## Rattus norvegicus Ogn (Mimecan) [D3ZVB7]

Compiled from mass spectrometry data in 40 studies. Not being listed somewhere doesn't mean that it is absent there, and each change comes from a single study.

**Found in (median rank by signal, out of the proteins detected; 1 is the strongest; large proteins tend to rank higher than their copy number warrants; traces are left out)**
periodontal ligament; rank 7 of 190 (1 study)
cochlea; rank 94 of 2000 (1 study)
submandibular gland; rank 180 of 4700 (1 study)
biotube graft; rank 120 of 1600 (1 study)
skeletal muscle; rank 210 of 3400 (1 study)
colon; rank 170 of 1800 (1 study)
cerebrospinal fluid; rank 93 of 480 (1 study)
plantaris muscle; rank 180 of 1100 (1 study)
ovary; rank 320 of 2400 (1 study)
lung; rank 600 of 7600 (2 studies, 300 to 900)
tibialis anterior muscle; rank 200 of 640 (1 study)
trigeminal ganglion; rank 590 of 4800 (1 study)
heart; rank 580 of 4200 (9 studies, middle half 560 to 670)
testis; rank 620 of 4400 (2 studies, 500 to 750)
prostate; rank 620 of 3900 (1 study)
heart left ventricle; rank 820 of 3300 (5 studies, 410 to 1600)
skin; rank 420 of 780 (1 study)
right ventricle; rank 1200 of 5300 (1 study)
left atrium; rank 1400 of 5600 (1 study)
right atrium; rank 1400 of 5700 (1 study)
liver; rank 2300 of 5600 (2 studies, 2100 to 2500)
bone marrow mesenchymal stromal cells; rank 2700 of 7300 (1 study)
left ventricle; rank 2400 of 5400 (1 study)
kidney; rank 2600 of 6200 (4 studies, 1200 to 2700)
cardiac fibroblasts; rank 1900 of 2800 (1 study)
spinal cord; rank 3000 of 6700 (2 studies, 1700 to 4300)
kidney tubules; rank 3800 of 5900 (1 study)
heart primordium; rank 4300 of 7200 (1 study)

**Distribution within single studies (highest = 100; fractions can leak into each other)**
right ventricle 100, right atrium 63, left atrium 60, left ventricle 25
skeletal muscle 100, lung 53, testis 21, kidney 4

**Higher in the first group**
myocardial infarction vs sham operation, 15 days after operation [heart tissue of rats]: 3.2-fold (n=3)
15 days vs day of myocardial infarction, untreated [heart tissue of rats]: 4.2-fold (n=3)
7-day myotubes vs undifferentiated myoblasts [membrane-enriched fraction of rat L6 myoblast cell line differentiated into myotubes]: 1.4-fold (n=3)

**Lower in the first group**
angiotumoroid (tumor cells plus microvascular fragments) vs tumor cell spheroid [angiotumoroids of primary rat breast tumor cells co-cultured with adipose-derived microvascular fragments in low-attachment culture vs spheroids of primary rat breast tumor cells grown in low-attachment culture]: 3.4-fold (n=4)
TNBS-induced ulcerative colitis vs untreated control [colon tissue of rats]: 2.7-fold (n=3)
4 h after 13.5 min ischemia-reperfusion vs early time point, without preconditioning [left ventricular myocardium of adult male Sprague-Dawley rats]: 1.3-fold (n=8)

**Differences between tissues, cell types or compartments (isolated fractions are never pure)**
left atrium vs left ventricle [heart tissue of rats]: 2.4-fold higher (n=3)
lung vs kidney [Rattus norvegicus]: 12-fold higher (n=4)
leg muscle vs kidney [Rattus norvegicus]: 26-fold higher (n=4)
testis vs kidney [Rattus norvegicus]: 4.9-fold higher (n=4)